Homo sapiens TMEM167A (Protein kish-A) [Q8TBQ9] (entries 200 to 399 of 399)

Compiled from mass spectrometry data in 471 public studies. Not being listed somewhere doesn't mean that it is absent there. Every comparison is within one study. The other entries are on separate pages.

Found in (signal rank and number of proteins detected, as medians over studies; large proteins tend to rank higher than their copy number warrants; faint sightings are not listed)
- iPSC-derived astrocytes (Homo sapiens with JC polyomavirus) | no. 3400 of 7600 (1 study)
- KM12C cells | no. 3200 of 6800 (1 study)
- lentoid bodies | no. 3700 of 8700 (1 study)
- kidney | no. 2600 of 4200 (2 studies, 2400 to 2700)
- coronary artery smooth muscle cells | no. 2400 of 3800 (1 study)
- TT cells | no. 3600 of 8100 (1 study)
- A375R cells | no. 3000 of 5600 (1 study)
- cerebral organoids | no. 3100 of 6100 (4 studies, 1700 to 4100)
- hepatocyte-like cells | no. 2300 of 3300 (1 study)
- MelJuso cells | no. 2300 of 3400 (1 study)
- SH-SY5Y cells | no. 3500 of 8000 (6 studies, 2400 to 5800)
- jejunal mucosa | no. 3200 of 6400 (1 study)
- brain microvascular endothelial cells | no. 2800 of 4900 (5 studies, 2400 to 3100)
- skin tumor | no. 3200 of 6500 (1 study)
- 293T cells | no. 3500 of 7600 (1 study)
- urinary bladder | no. 2700 of 4600 (1 study)
- 293T cells (Homo sapiens with Severe acute respiratory syndrome coronavirus 2) | no. 3500 of 7600 (1 study)
- AML blasts | no. 2900 of 5000 (1 study)
- prostate cancer cells | no. 3700 of 8400 (2 studies, 2600 to 4900)
- AMO-1 cells | no. 3000 of 5300 (1 study)
- frontal cortex | no. 3000 of 5300 (2 studies, 2000 to 3900)
- pelvis | no. 3000 of 5400 (1 study)
- brain organoids (Homo sapiens with Oropouche virus) | no. 3000 of 5200 (1 study)
- COR-L24 cells | no. 3800 of 8500 (1 study)
- CD34+ bone marrow cells | no. 2600 of 4100 (1 study)
- bile duct | no. 2800 of 4600 (1 study)
- bladder cancer cell lines | no. 2900 of 4900 (1 study)
- HBEC3-KT cells | no. 2800 of 4600 (1 study)
- AML cells | no. 3200 of 6000 (3 studies, 2200 to 3900)
- iPSC-derived midbrain progenitor cells | no. 3400 of 6700 (1 study)
- temporal lobe | no. 2600 of 3800 (1 study)
- HCT116 cells | no. 3300 of 6000 (9 studies, middle half 1300 to 3500)
- SW620 cells | no. 3500 of 6800 (1 study)
- stem cell-derived islets | no. 2900 of 4700 (1 study)
- occipital cortex | no. 2600 of 3800 (1 study)
- KYSE-270 cells | no. 3900 of 8300 (1 study)
- pericytes | no. 3500 of 6500 (1 study)
- keratinocytes | no. 2900 of 4500 (2 studies, 2500 to 3300)
- colon mucosa | no. 2800 of 4200 (1 study)
- kidney cortex | no. 3400 of 6200 (1 study)
- cholangiocytes | no. 3800 of 7500 (1 study)
- iPSC-derived myoblasts | no. 3400 of 5700 (1 study)
- colon | no. 3500 of 5800 (2 studies, 3300 to 3800)
- heart left ventricle | no. 3400 of 5500 (1 study)
- pancreatic tumor | no. 4000 of 7600 (1 study)
- intestinal epithelial cell monolayers | no. 3400 of 5500 (1 study)
- MM6 cells | no. 3600 of 5900 (1 study)
- HFFF-TERT fibroblasts (Homo sapiens with Human betaherpesvirus 5) | no. 3700 of 6200 (1 study)
- pericytes (Homo sapiens with Human immunodeficiency virus 1 with Severe acute respiratory syndrome coronavirus 2) | no. 3800 of 6500 (1 study)
- Caco-2 cells | no. 3200 of 4500 (1 study)
- cerebral cortex | no. 3700 of 6100 (2 studies, 2700 to 4700)
- A549 cells (Homo sapiens with Influenza A virus) | no. 3600 of 5600 (1 study)
- RKO cells | no. 3700 of 5900 (1 study)
- H4 cells | no. 3500 of 5100 (1 study)
- breast | no. 4200 of 7300 (1 study)
- A549 cells (Homo sapiens with Human adenovirus C serotype 5) | no. 3700 of 5600 (1 study)
- peripheral blood AML blasts | no. 3600 of 5500 (1 study)
- Mono-Mac-6 cells | no. 3800 of 6000 (1 study)
- ME-1 cells | no. 3800 of 5800 (1 study)
- aortic smooth muscle cells | no. 3600 of 5300 (1 study)
- lung | no. 4700 of 8800 (3 studies, 1700 to 6800)
- EOL-1 cells | no. 3800 of 5900 (1 study)
- vertebra | no. 3800 of 5700 (1 study)
- OECM-1 cells | no. 4100 of 6700 (1 study)
- SKM-1 cells | no. 4000 of 6000 (1 study)
- KG-1 cells | no. 4000 of 6000 (1 study)
- A549-ACE2 cells | no. 3900 of 5700 (1 study)
- pericytes (Homo sapiens with Severe acute respiratory syndrome coronavirus 2) | no. 4200 of 6500 (1 study)
- colon organoids | no. 4400 of 7400 (1 study)
- BJ-5ta cells | no. 4200 of 6400 (1 study)
- synovial fibroblasts | no. 4100 of 6000 (1 study)
- iPSC-derived neuronal cells | no. 4600 of 7600 (1 study)
- SIG-M5 cells | no. 4000 of 5800 (1 study)
- T-REx-293 cells | no. 5000 of 8900 (1 study)
- HEL92.1.7 cells | no. 4000 of 5800 (1 study)
- hESC-derived organoids | no. 4500 of 7200 (1 study)
- A673 cells | no. 4300 of 6300 (1 study)
- A549-hACE2 cells | no. 4500 of 6700 (1 study)
- SU.86.86 cells | no. 4900 of 7900 (1 study)
- A549-hACE2 cells (Homo sapiens with Severe acute respiratory syndrome coronavirus 2) | no. 4500 of 6700 (1 study)
- LNCaP AI cells | no. 4600 of 6700 (1 study)
- GAMG cells | no. 4800 of 7400 (1 study)
- medulloblastoma | no. 4800 of 7200 (1 study)
- LS1034 cells | no. 5200 of 7900 (1 study)
- iPSC-derived neural cells | no. 5400 of 8300 (1 study)

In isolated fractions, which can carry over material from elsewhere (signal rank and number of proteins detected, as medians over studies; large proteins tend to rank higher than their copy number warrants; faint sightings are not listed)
- IMR-90 cells, soluble fraction | no. 14 of 7100 (1 study)
- P493-6 cells, membranes | no. 110 of 2700 (1 study)
- lung, extracellular vesicles | no. 140 of 1800 (1 study)
- IMR-90 cells, insoluble fraction | no. 300 of 7300 (1 study)
- CD138+ myeloma plasma cells, cell surface | no. 100 of 330 (1 study)
- SK-N-BE(2)-C cells, plasma membrane | no. 480 of 4900 (1 study)
- myeloma plasma cells, cell surface | no. 340 of 2000 (1 study)
- SH-SY5Y cells, plasma membrane | no. 510 of 4600 (1 study)
- U2OS cells, mitochondrial membranes | no. 460 of 3600 (1 study)
- NLF cells, plasma membrane | no. 500 of 4300 (1 study)
- ascites, extracellular vesicles | no. 460 of 2900 (1 study)
- HT-1197 cells, amyloid fraction | no. 330 of 1500 (1 study)
- RT4 cells, amyloid fraction | no. 350 of 1300 (1 study)
- SK-N-AS cells, plasma membrane | no. 650 of 4400 (1 study)
- NGP cells, plasma membrane | no. 760 of 5500 (1 study)
- THP-1 macrophages, lipid droplets | no. 410 of 1600 (1 study)
- SHEP21N cells, membranes | no. 660 of 3200 (1 study)
- induced pluripotent stem cells, mitochondria-enriched membranes | no. 700 of 3300 (1 study)
- U2OS cells, mitochondria-enriched membranes | no. 810 of 3900 (1 study)
- SH-SY5Y cells, cell surface | no. 630 of 2300 (1 study)
- BEAS-2B cells, cytoplasm | no. 820 of 3800 (1 study)
- A549 cells, late endosomes (Homo sapiens with Influenza A virus) | no. 1200 of 7200 (1 study)
- NB-EBC1 cells, plasma membrane | no. 980 of 5000 (1 study)
- neuroblastoma xenograft, plasma membrane | no. 910 of 4300 (1 study)
- iPSC-derived cardiac fibroblast matrix, decellularized extracellular matrix | no. 1100 of 5700 (1 study)
- A549 cells, early endosomes (Homo sapiens with Influenza A virus) | no. 1300 of 7400 (1 study)
- foreskin fibroblasts, cytoplasm | no. 1200 of 5900 (1 study)
- HEK293F cells, microsomes | no. 980 of 3500 (1 study)
- IMR-5 cells, plasma membrane | no. 1100 of 4500 (1 study)
- engineered vascular tissue, ECM-enriched extract (guanidine) | no. 1700 of 7800 (1 study)
- NBL-S cells, plasma membrane | no. 1400 of 4800 (1 study)
- engineered vascular tissue, soluble extract | no. 1900 of 8100 (1 study)

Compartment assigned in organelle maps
- endoplasmic reticulum (UniProt gives Golgi) | HEK293 cells, iNeurons
- Golgi apparatus, including endosome and lysosome | NCI-H322 cells
- nucleus (UniProt gives Golgi) | SGBS preadipocytes

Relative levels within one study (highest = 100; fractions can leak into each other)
- thyroid cancer cells 100, central nervous system cancer cell lines 41, ovary cancer cell lines 37, pleura cancer cell lines 37, down to haematopoietic and lymphoid cancer cell lines 20
- BV-173 cells cell surface 100, EBV B lymphoblastoid cells cell surface 49, REH cells cell surface 33, RS4;11 cells cell surface 32, down to SEM cells cell surface 29
- iPSC-derived endothelial cells 100, HUVEC 61, induced pluripotent stem cells 45
- SK-N-AS cells 100, Jurkat cells 50, CAL-33 cells 31, HEK293T cells 28
- adipocytes 100, stromal vascular fraction 65, white adipose tissue 32
- SNU-387 cells 100, PLC/PRF/5 cells 87, HepG2 cells 64, SNU-182 cells 62, down to PH5CH hepatocytes 24
- SK-MEL-2 cells 100, BLM cells 98, SK-MEL-147 cells 71, NCI-H1975 cells 65, down to K562 cells 15
- SNU-387 cells 100, PLC/PRF/5 cells 87, HepG2 cells 64, SNU-182 cells 62, down to PH5CH cells 23
- OVSAHO cells 100, CaOV3 cells 99, SK-OV-3 cells 77, JHOC-5 cells 68, down to KURAMOCHI cells 25
- NOMO-1 cells 100, K562 cells 72, MOLM-16 cells 23
- fractions of MDA-MB-231 cells: motile vesicles 100, large extracellular vesicles 83, blebbisomes 59, small extracellular vesicles 21

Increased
- human A549 lung carcinoma cells; cisplatin vs dimethylformamide vehicle: 1.5-fold (n=5)
- human ASC/TERT1 adipose-derived mesenchymal stem cells carrying an empty vector; osteogenic induction for 14 days vs growth medium (day 0), mock control cells: 3.7-fold (n=3)
- human bone marrow-derived mesenchymal stromal cells expanded in culture; adipogenic differentiation (14 days) vs undifferentiated: 2.3-fold (n=5)
- surgically resected breast tissue from patients with triple-negative breast cancer; triple-negative breast tumor vs matched adjacent non-tumor tissue: 2.2-fold (n=9)
- human Calu-3 lung adenocarcinoma cells; alpha variant SARS-CoV-2 (7 days) vs not infected: 1.3-fold (n=3)
- human clear cell renal cell carcinoma (ccRCC) cell line cells; STBD1 siRNA knockdown vs control siRNA: 1.9-fold (n=3)
- cultured human cancer cells carrying mutant p53 R273H; p62 knockdown vs control shRNA: 1.6-fold (n=2)
- CD34-positive hematopoietic stem cells from mobilized peripheral blood of healthy donors, expanded in vitro; 14 days on 2D polystyrene vs day 0: 1.9-fold (n=4)
- CD34-positive hematopoietic stem cells from mobilized peripheral blood of healthy donors, expanded in vitro; 14 days on 3D PDMS scaffolds vs day 0: 1.7-fold (n=4)
- human HL-60 acute myeloid leukemia cells; venetoclax-azacitidine resistant subline vs parental: 3.8-fold (n=4)
- NP-40-insoluble fraction of human IMR90 lung fibroblasts; replicative senescent vs proliferative, both ATP-supplemented: 1.7-fold (n=4)
- day-12 induced neurons derived from human H9 embryonic stem cells; ATG12 knockout vs wild type: 1.4-fold (n=3)
- day-12 induced neurons derived from human H9 embryonic stem cells; Torin vs untreated, in quintuple ER-phagy receptor knockout: 1.6-fold (n=3)
- human iPSC-derived NGN2-induced glial-free excitatory neurons (igNeurons) differentiated from iPSCs; 9 days of differentiation vs undifferentiated iPSCs: 2.4-fold (n=3)
- human iPSC-derived NGN2-induced glial-free excitatory neurons (igNeurons) differentiated from iPSCs; day 21 vs day 15 of differentiation: 2.2-fold (n=3)
- human iPSC-derived endothelial cells vs human induced pluripotent stem cells; iPSC-derived endothelial cells (day 21) vs undifferentiated iPSCs: 2.3-fold (n=3)
- human induced pluripotent stem cells differentiated into keratinocytes in culture; day 17 of differentiation vs day 0: 2.3-fold (n=5)
- human Ff-I01 iPSCs differentiated into hepatocyte-like cells in 2D culture; day 11 of differentiation vs day 0 iPSCs: 1.4-fold (n=3)
- human Ff-I01 iPSCs differentiated into hepatocyte-like cells in 2D culture; day 13 of differentiation vs day 0 iPSCs: 1.6-fold (n=3)
- human Ff-I01 iPSCs differentiated into hepatocyte-like cells in 2D culture; day 17 of differentiation vs day 0 iPSCs: 5.6-fold (n=2)
- human Ff-I01 iPSCs differentiated into hepatocyte-like cells in 2D culture; day 21 of differentiation vs day 0 iPSCs: 6-fold (n=3)
- human K562 leukemia cells; CDS2 knockout vs control sgRNA: 1.6-fold (n=4)
- human LNCaP cells grown in charcoal-stripped serum medium; 10 nM R1881 vs ethanol vehicle: 1.5-fold (n=3)
- human LNCaP cells; compound T (48 h) vs DMSO: 2.1-fold (n=3)
- human MCF10A cells; TGF-β1 (10 days) vs untreated: 1.9-fold (n=2)
- human MDA-MB-231 breast cancer cells; palbociclib (7 days) vs DMSO, in serum-containing medium: 1.3-fold (n=2)
- human NCI-H1944 lung adenocarcinoma cells; IFN-γ (48 h) vs no IFN-γ, both with PTP4A1 siRNA: 1.4-fold (n=3)
- human OMM2.5 uveal melanoma cells expressing Cas9 with a doxycycline-inducible CDS2 sgRNA; doxycycline-induced CDS2 knockout vs DMSO vehicle: 1.5-fold (n=3)
- human pancreatic ductal adenocarcinoma cells; sotorasib plus JWJ-01-306 vs sotorasib alone (3 days): 1.6-fold (n=3)
- human pancreatic ductal adenocarcinoma cells; JWJ-01-306 (5 days) vs DMSO: 1.9-fold (n=3)
- human pancreatic ductal adenocarcinoma cells; sotorasib plus JWJ-01-306 vs sotorasib alone (5 days): 1.9-fold (n=3)
- pancreatic cells differentiated in vitro from human embryonic stem cell line HUES8; day 59 duct-like organoids vs day 13 pancreatic progenitors: 2.3-fold (n=3)
- in vitro differentiated human SGBS adipocytes; 10 µM TBBPA vs DMSO (8 days): 2.1-fold (n=4)
- in vitro differentiated human SGBS adipocytes; 10 µM TCBPA vs DMSO (8 days): 1.7-fold (n=4)
- human SH-SY5Y neuroblastoma cells; retinoic acid in 10% FBS for 6 days vs undifferentiated: 2.6-fold (n=3)
- human SH-SY5Y neuroblastoma cells; retinoic acid then retinoic acid plus TPA in 10% FBS for 6 days vs undifferentiated: 2.6-fold (n=3)
- human SH-SY5Y neuroblastoma cells; retinoic acid in 3% FBS for 6 days vs undifferentiated: 3.6-fold (n=3)
- human SH-SY5Y neuroblastoma cells; differentiation for 10 days vs undifferentiated, wild type: 1.8-fold (n=3)
- PMA-differentiated human THP-1 macrophages vs human THP-1 cells; PMA-differentiated M0 macrophages vs undifferentiated THP-1 monocytes: 2-fold (n=3)
- human U937 promonocytic cells; DON vs untreated: 1.4-fold (n=3)
- human VCaP prostate cancer cells after 2 days in hormone-deprived medium; 1 nM R1881 for 28 h vs DMSO: 1.9-fold (n=3)

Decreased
- human 22Rv1 prostate cancer cells vs human RWPE-1 benign prostate epithelial cells; 22Rv1 prostate cancer cells vs benign RWPE-1 cells, both in MEM: 1.8-fold (n=3)
- migrasomes purified from human 786-O renal carcinoma cells; ITM2B knockdown vs control: 2.1-fold (n=3)
- primary human brain astrocytes cultured from healthy cortical tissue; SARS-CoV-2 infection vs mock: 1.5-fold (n=3)
- primary human brain astrocytes cultured from healthy cortical tissue; HIV-1 and SARS-CoV-2 co-infection vs mock: 1.7-fold (n=3)
- primary human coronary artery endothelial cells cultured for 7 days; 1% O2 vs 20% O2 for 7 days: 1.5-fold (n=5)
- microdissected parenchymal regions of pancreas from pancreatic ductal adenocarcinoma patients; neoplastic parenchyma vs histologically healthy acinar parenchyma: 1.6-fold (n=9)
- human HCC827 lung adenocarcinoma cells; gefitinib-resistant HCC827/GR vs parental HCC827: 1.8-fold (n=3)
- human HEK293T cells; MLN4924 vs DMSO in complete medium: 4.2-fold (n=4)
- 3D spheroids of primary human hepatocytes; serum-free substitute vs fetal bovine serum at seeding, 1 week culture: quantified only in FBS week 1 (n=4)
- human HMC3 microglial cells; narciclasine (24 h) vs DMSO: 1.5-fold (n=3)
- human hiPSC-derived Ngn2-induced neurons vs human hiPSCs; Ngn2-induced neurons (18 days) vs hiPSCs: 1.7-fold (n=2)
- human iPSC-derived NGN2-induced glial-free excitatory neurons (igNeurons) differentiated from iPSCs; day 15 vs day 9 of differentiation: 2.5-fold (n=3)
- formalin-fixed paraffin-embedded pancreas tissue from people; pancreatic ductal adenocarcinoma vs normal: 1.6-fold (n=9)
- proteinase K-resistant amyloid-enriched pellet from human RT4 bladder cancer cells; formic acid vs water resuspension of the pellet: 3-fold (n=3)
- human SU-DHL-6 diffuse large B cell lymphoma cells; DOT1L inhibitor plus EZH2 inhibitor vs DMSO: 1.6-fold (n=4)
- tissue-engineered human veins; reconditioning with whole blood vs decellularized: 1.7-fold (n=15)

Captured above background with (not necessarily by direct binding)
- probe-labelled, click-enriched proteins from human HEK293T cells overexpressing ZDHHC20; ZDHHC20(Y181G) vs wild-type ZDHHC20, both labelled with 18-Bz probe: quantified only in Y181G mutant (n=4)

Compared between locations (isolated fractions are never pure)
- Homo sapiens; primary adipocytes vs stromal vascular fraction: 1.5-fold higher (n=7)
- extracellular vesicles isolated by density gradient from postmortem brain tissue of individuals with Alzheimer's disease; density fraction 4 (endo-lysosomal-enriched EVs) vs fraction 1 (plasma membrane-enriched EVs): 6.4-fold higher (n=8)
- extracellular vesicles isolated by density gradient from postmortem brain tissue of individuals with Alzheimer's disease; density fraction 7 (mitochondria-enriched EVs) vs fraction 4 (endo-lysosomal-enriched EVs): 1.8-fold higher (n=8)
- extracellular vesicles isolated by density gradient from postmortem brain tissue of individuals with Alzheimer's disease; density fraction 8 vs fraction 1: 8.6-fold higher (n=5)
- archival FFPE triple-negative breast cancer tissue, laser-microdissected cellular neighborhoods; immune-enriched vs tumor-enriched cellular neighborhood: 1.8-fold higher (n=4)
- Homo sapiens; HepG2 cells vs PH5CH hepatocytes: 2.6-fold higher (n=3)
- Homo sapiens; KURAMOCHI vs OVSAHO cells: 4-fold lower (n=6)
- Homo sapiens; KURAMOCHI vs NIHOVCAR3 cells: 2.5-fold lower (n=6)
- Homo sapiens; KURAMOCHI vs CAOV3 cells: 3.9-fold lower (n=6)
- extracellular vesicles from human MDA-MB-231 breast cancer cells; MoVes vs small EVs: 4.9-fold higher (n=3)
- Homo sapiens; skull vs pelvis: 1.5-fold lower (n=15)